Title: Ttc13 – Tetratricopeptide repeat domain 13 in Rattus norvegicus

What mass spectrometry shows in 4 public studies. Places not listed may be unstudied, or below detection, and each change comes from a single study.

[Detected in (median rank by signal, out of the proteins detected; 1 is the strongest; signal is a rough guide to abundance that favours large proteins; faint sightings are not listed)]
- R28 cells — no. 2200 of 4200 (1 study)
- primitive heart tube — no. 3900 of 7100 (1 study)
- heart primordium — no. 4500 of 7200 (1 study)
- INS-1E cells — no. 7000 of 10000 (1 study)

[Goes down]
- 7-day myotubes vs undifferentiated myoblasts — membrane-enriched fraction of rat L6 myoblast cell line differentiated into myotubes — 1.5× (n=3)

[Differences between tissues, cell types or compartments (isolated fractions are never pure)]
- membrane fraction vs total lysate — Rattus norvegicus INS-1E cells — 2.1× higher (n=3)